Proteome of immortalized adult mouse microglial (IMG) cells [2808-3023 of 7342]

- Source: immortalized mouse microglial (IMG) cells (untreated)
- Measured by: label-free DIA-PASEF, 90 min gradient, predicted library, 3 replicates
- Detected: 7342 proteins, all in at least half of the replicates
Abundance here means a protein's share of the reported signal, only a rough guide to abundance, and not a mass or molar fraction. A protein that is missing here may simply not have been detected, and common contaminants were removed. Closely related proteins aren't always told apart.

Syntaxin-binding protein 5 (Stxbp5): 57 ppm; Protein tweety homolog 2 (Ttyh2): 57 ppm; Formin-binding protein 4 (Fnbp4): 57 ppm; Zinc finger CCCH domain-containing protein 14 (Zc3h14): 57 ppm; WD repeat-containing protein 70 (Wdr70): 57 ppm; Putative helicase MOV-10 (Mov10): 57 ppm; RNA-binding motif protein 6 (Rbm6): 56 ppm; Rab-like protein 6 (Rabl6): 56 ppm; Tubulin-specific chaperone E (Tbce): 56 ppm; Protein arginine N-methyltransferase 7 (Prmt7): 56 ppm; Small nuclear ribonucleoprotein F (Snrpf): 56 ppm; Induced myeloid leukemia cell differentiation protein Mcl-1 homolog (Mcl1): 56 ppm; Serine/threonine-protein kinase MRCK beta (Cdc42bpb): 56 ppm; Histone-lysine N-methyltransferase 2B (Kmt2b): 56 ppm; N-acetylglucosamine-1-phosphodiester alpha-N-acetylglucosaminidase (Nagpa): 56 ppm; RNA-binding protein 47 (Rbm47): 56 ppm; YTH domain-containing protein 1 (Ythdc1): 56 ppm; Large ribosomal subunit protein uL24m (Mrpl24): 56 ppm; Neuroguidin (Ngdn): 56 ppm.
Phospholipid-transporting ATPase 11C (Atp11c): 56 ppm; Y-box-binding protein 3 (Ybx3): 56 ppm; Multifunctional methyltransferase subunit TRM112-like protein (Trmt112): 56 ppm; N-alpha-acetyltransferase 40 (Naa40): 56 ppm; Isopentenyl-diphosphate Delta-isomerase 1 (Idi1): 56 ppm; E3 ubiquitin-protein ligase RNF126 (Rnf126): 56 ppm; Phosphatidylinositol 3,4,5-trisphosphate-dependent Rac exchanger 1 protein (Prex1): 56 ppm; Ectonucleoside triphosphate diphosphohydrolase 1 (Entpd1): 56 ppm; Complement C4-B (C4b): 56 ppm; DIS3-like exonuclease 2 (Dis3l2): 56 ppm; Transcription factor Sp3 (Sp3): 56 ppm; Sorting nexin-12 (Snx12): 56 ppm; Serine/threonine-protein kinase PLK1 (Plk1): 56 ppm; Adenylate kinase 4, mitochondrial (Ak4): 56 ppm; FK506-binding protein 15 (Fkbp15): 56 ppm; Ubiquitin carboxyl-terminal hydrolase 24 (Usp24): 56 ppm; Elongator complex protein 2 (Elp2): 56 ppm; Protein FAM162A (Fam162a): 56 ppm; Opioid growth factor receptor (Ogfr): 56 ppm.
Dynein axonemal assembly factor 10 (Dnaaf10): 56 ppm; Ribonuclease P protein subunit p29 (Pop4): 56 ppm; Mothers against decapentaplegic homolog 4 (Smad4): 56 ppm; DNA-directed RNA polymerases I and III subunit RPAC2 (Polr1d): 56 ppm; UDP-N-acetylglucosamine--dolichyl-phosphate N-acetylglucosaminephosphotransferase (Dpagt1): 56 ppm; Replication protein A 14 kDa subunit (Rpa3): 55 ppm; CMRF35-like molecule 8 (Cd300a): 55 ppm; GPI-anchor transamidase (Pigk): 55 ppm; Large ribosomal subunit protein uL18m (Mrpl18): 55 ppm; YTH domain-containing family protein 1 (Ythdf1): 55 ppm; Mitochondrial import inner membrane translocase subunit Tim22 (Timm22): 55 ppm; Sorting nexin-27 (Snx27): 55 ppm; Adrenodoxin, mitochondrial (Fdx1): 55 ppm; Large ribosomal subunit protein uL23m (Mrpl23): 55 ppm; NEDD8-activating enzyme E1 catalytic subunit (Uba3): 55 ppm; Oligoribonuclease, mitochondrial (Rexo2): 55 ppm; Disintegrin and metalloproteinase domain-containing protein 17 (Adam17): 55 ppm; Protein canopy homolog 3 (Cnpy3): 55 ppm; DCC-interacting protein 13-alpha (Appl1): 55 ppm.
Focal adhesion kinase 1 (Ptk2): 55 ppm; Ceramide transfer protein (Cert1): 55 ppm; RNA N(6)-adenosine-methyltransferase METTL16 (Mettl16): 55 ppm; Small ribosomal subunit protein bS18m (Mrps18c): 55 ppm; Testis-expressed protein 30 (Tex30): 55 ppm; CYFIP-related Rac1 interactor A (Cyria): 55 ppm; Poly(A) RNA polymerase, mitochondrial (Mtpap): 55 ppm; Exosome complex component RRP4 (Exosc2): 55 ppm; Serine/threonine-protein kinase RIO1 (Riok1): 55 ppm; SLIT-ROBO Rho GTPase-activating protein 2 (Srgap2): 55 ppm; Protein arginine methyltransferase NDUFAF7, mitochondrial (Ndufaf7): 55 ppm; EH domain-binding protein 1-like protein 1 (Ehbp1l1): 55 ppm; Torsin-1A-interacting protein 2 (Tor1aip2): 55 ppm; Importin-8 (Ipo8): 55 ppm; Zinc finger transcription factor Trps1 (Trps1): 55 ppm; Interferon-induced 35 kDa protein homolog (Ifi35): 55 ppm; Delta(3,5)-Delta(2,4)-dienoyl-CoA isomerase, mitochondrial (Ech1): 55 ppm; C2 domain-containing protein 5 (C2cd5): 55 ppm; Protein BUD31 homolog (Bud31): 54 ppm.
T-lymphocyte surface antigen Ly-9 (Ly9): 54 ppm; Leucine-rich repeat-containing protein 40 (Lrrc40): 54 ppm; Glia maturation factor beta (Gmfb): 54 ppm; Coiled-coil domain-containing protein 9 (Ccdc9): 54 ppm; 1,4-alpha-glucan-branching enzyme (Gbe1): 54 ppm; Syntaxin-binding protein 3 (Stxbp3): 54 ppm; Glutaredoxin-related protein 5, mitochondrial (Glrx5): 54 ppm; Lipoprotein lipase (Lpl): 54 ppm; Very long chain fatty acid elongase 5 (Elovl5): 54 ppm; Phosphatidylinositol 3-kinase catalytic subunit type 3 (Pik3c3): 54 ppm; Retinoblastoma-binding protein 5 (Rbbp5): 54 ppm; Peroxisomal acyl-coenzyme A oxidase 1 (Acox1): 54 ppm; Kinesin-like protein KIF2C (Kif2c): 54 ppm; Glia maturation factor gamma (Gmfg): 54 ppm; WD repeat and HMG-box DNA-binding protein 1 (Wdhd1): 54 ppm; GTPase HRas (Hras): 54 ppm; F-box only protein 22 (Fbxo22): 54 ppm; ATP-dependent DNA helicase DDX31 (Ddx31): 54 ppm; Stimulator of interferon genes protein (Sting1): 54 ppm.
Mortality factor 4-like protein 2 (Morf4l2): 54 ppm; Secretory carrier-associated membrane protein 1 (Scamp1): 54 ppm; GTP:AMP phosphotransferase AK3, mitochondrial (Ak3): 54 ppm; Evolutionarily conserved signaling intermediate in Toll pathway, mitochondrial (Ecsit): 54 ppm; Kinesin-like protein KIF3A (Kif3a): 54 ppm; 3-oxoacyl-[acyl-carrier-protein] reductase (Cbr4): 54 ppm; PDZ and LIM domain protein 5 (Pdlim5): 54 ppm; THO complex subunit 5 homolog (Thoc5): 54 ppm; NF-kappa-B-repressing factor (Nkrf): 54 ppm; Phosphatidylinositol 3,4,5-trisphosphate 5-phosphatase 2 (Inppl1): 54 ppm; Small ribosomal subunit protein mS35 (Mrps35): 54 ppm; Sec1 family domain-containing protein 1 (Scfd1): 54 ppm; Protein NipSnap homolog 2 (Nipsnap2): 53 ppm; Prostaglandin G/H synthase 1 (Ptgs1): 53 ppm; Symplekin (Sympk): 53 ppm; Secretory carrier-associated membrane protein 2 (Scamp2): 53 ppm; RIKEN cDNA 2310022A10 gene (2310022A10Rik): 53 ppm; Solute carrier family 12 member 6 (Slc12a6): 53 ppm; Methanethiol oxidase (Selenbp1): 53 ppm.
V-type proton ATPase subunit D (Atp6v1d): 53 ppm; Vacuolar protein sorting-associated protein 52 homolog (Vps52): 53 ppm; Transducin-like enhancer protein 3 (Tle3): 53 ppm; Integrator complex subunit 13 (IntS13): 53 ppm; Vacuolar protein sorting-associated protein 72 homolog (Vps72): 53 ppm; NAD kinase (Nadk): 53 ppm; F-box-like/WD repeat-containing protein TBL1X (Tbl1x): 53 ppm; COMM domain-containing protein 4 (Commd4): 53 ppm; Anaphase-promoting complex subunit 1 (Anapc1): 53 ppm; CCR4-NOT transcription complex subunit 2 (Cnot2): 53 ppm; Phosphorylated adapter RNA export protein (Phax): 53 ppm; Protein transport protein Sec61 subunit alpha isoform 2 (Sec61a2): 53 ppm; Translational activator of cytochrome c oxidase 1 (Taco1): 53 ppm; Armadillo repeat-containing protein 6 (Armc6): 53 ppm; Vacuolar protein sorting-associated protein 51 homolog (Vps51): 53 ppm; Peptidyl-prolyl cis-trans isomerase NIMA-interacting 4 (Pin4): 53 ppm; Mitochondrial import receptor subunit TOM20 homolog (Tomm20): 53 ppm; Protein MTSS 1 (Mtss1): 53 ppm; 17S U2 SnRNP complex component HTATSF1 (Htatsf1): 53 ppm.
SHC-transforming protein 1 (Shc1): 53 ppm; X-ray repair cross-complementing protein 5 (Xrcc5): 53 ppm; Glutathione S-transferase 3, mitochondrial (Mgst3): 53 ppm; Zinc finger protein 462 (Znf462): 53 ppm; Dr1-associated corepressor (Drap1): 53 ppm; ATP-dependent RNA helicase DHX29 (Dhx29): 53 ppm; Triokinase/FMN cyclase (Tkfc): 53 ppm; Zinc finger protein 24 (Znf24): 53 ppm; Methionine aminopeptidase 1D, mitochondrial (Metap1d): 53 ppm; Alpha-mannosidase 2 (Man2a1): 53 ppm; Dedicator of cytokinesis protein 7 (Dock7): 53 ppm; Phosphatidylglycerophosphatase and protein-tyrosine phosphatase 1 (Ptpmt1): 53 ppm; Interferon-activated gene 207 (Ifi207): 53 ppm; Transmembrane protein 126A (Tmem126a): 53 ppm; Poly [ADP-ribose] polymerase 2 (Parp2): 53 ppm; Protein FAM50A (Fam50a): 53 ppm; Phosphatidylinositol N-acetylglucosaminyltransferase subunit Q (Pigq): 52 ppm; General transcription factor 3C polypeptide 5 (Gtf3c5): 52 ppm; Ribonuclease P protein subunit p40 (Rpp40): 52 ppm.
Beta-1,4-galactosyltransferase 1 (B4galt1): 52 ppm; RNA polymerase-associated protein LEO1 (Leo1): 52 ppm; Cyclin-dependent kinase 18 (Cdk18): 52 ppm; Large ribosomal subunit protein bL35m (Mrpl35): 52 ppm; E3 ubiquitin-protein ligase UHRF2 (Uhrf2): 52 ppm; Immunoglobulin superfamily member 8 (Igsf8): 52 ppm; Inactive hydroxysteroid dehydrogenase-like protein 1 (Hsdl1): 52 ppm; Vitamin K epoxide reductase complex subunit 1-like protein 1 (Vkorc1l1): 52 ppm; Unconventional myosin-XIX (Myo19): 52 ppm; Cleavage stimulation factor subunit 2 (Cstf2): 52 ppm; Prostaglandin E synthase 2 (Ptges2): 52 ppm; Flotillin-1 (Flot1): 52 ppm; Myristoylated alanine-rich C-kinase substrate (Marcks): 52 ppm; ADP-ribosylation factor-like protein 6-interacting protein 6 (Arl6ip6): 52 ppm; Glycosyltransferase 8 domain-containing protein 1 (Glt8d1): 52 ppm; Galectin-8 (Lgals8): 52 ppm; Putative E3 ubiquitin-protein ligase UBR7 (Ubr7): 52 ppm; Dual specificity protein phosphatase 3 (Dusp3): 52 ppm; Histone-lysine N-methyltransferase SMYD3 (Smyd3): 52 ppm.
Pre-mRNA-splicing regulator WTAP (Wtap): 52 ppm; 5-taurinomethyluridine-[tRNA] synthase subunit MTO1, mitochondrial (Mto1): 52 ppm; REST corepressor 1 (Rcor1): 52 ppm; Glycogen synthase kinase-3 alpha (Gsk3a): 52 ppm; Phosphatidylinositol 5-phosphate 4-kinase type-2 gamma (Pip4k2c): 52 ppm; Vesicle-associated membrane protein 7 (Vamp7): 52 ppm; Signal-induced proliferation-associated protein 1 (Sipa1): 52 ppm; Mitochondrial tRNA-specific 2-thiouridylase 1 (Trmu): 52 ppm; Lysosomal thioesterase PPT2 (Ppt2): 52 ppm; Cleavage stimulation factor subunit 2 tau variant (Cstf2t): 52 ppm; Presenilin-associated rhomboid-like protein, mitochondrial (Parl): 52 ppm; Delta-aminolevulinic acid dehydratase (Alad): 52 ppm; Nuclear factor NF-kappa-B p105 subunit (Nfkb1): 52 ppm; Palmitoyl-protein thioesterase 1 (Ppt1): 51 ppm; Ribosome biogenesis protein NOP53 (Nop53): 51 ppm; RalBP1-associated Eps domain-containing protein 1 (Reps1): 51 ppm; Phosphatidylinositol 4-kinase type 2-alpha (Pi4k2a): 51 ppm; 2'-5'-oligoadenylate synthase 3 (Oas3): 51 ppm; tRNA-dihydrouridine(47) synthase [NAD(P)(+)]-like (Dus3l): 51 ppm.
Deubiquitinating protein VCPIP1 (Vcpip1): 51 ppm; Steryl-sulfatase (Sts): 51 ppm; Cullin-4B (Cul4b): 51 ppm; Spectrin alpha chain, non-erythrocytic 1 (Sptan1): 51 ppm; Alpha-taxilin (Txlna): 51 ppm; Probable tRNA(His) guanylyltransferase (Thg1l): 51 ppm; Sperm-associated antigen 7 (Spag7): 51 ppm; Putative protein-lysine deacylase ABHD14B (Abhd14b): 51 ppm; Type 1 phosphatidylinositol 4,5-bisphosphate 4-phosphatase (Pip4p1): 51 ppm; Thymidylate kinase (Dtymk): 51 ppm; Protein Hikeshi (Hikeshi): 51 ppm; Sec24-related gene family, member B (S. cerevisiae) (Sec24b): 51 ppm; N-acetyltaurine hydrolase (Pter): 51 ppm; ATP-dependent DNA helicase DDX11 (Ddx11): 51 ppm; WD repeat-containing protein 11 (Wdr11): 51 ppm; Ribonuclease P protein subunit p38 (Rpp38): 51 ppm; Transforming acidic coiled-coil-containing protein 1 (Tacc1): 51 ppm; Mitochondrial import receptor subunit TOM6 homolog (Tomm6): 51 ppm; Thioredoxin domain-containing protein 9 (Txndc9): 51 ppm.
Nuclear envelope pore membrane protein POM 121 (Pom121): 51 ppm; CLIP-associating protein 2 (Clasp2): 51 ppm; Small ribosomal subunit protein bS16m (Mrps16): 51 ppm; Transmembrane 9 superfamily member 1 (Tm9sf1): 51 ppm; GTPase Era, mitochondrial (Eral1): 51 ppm; Proline-serine-threonine phosphatase-interacting protein 1 (Pstpip1): 51 ppm; Bcl-2 homologous antagonist/killer (Bak1): 51 ppm.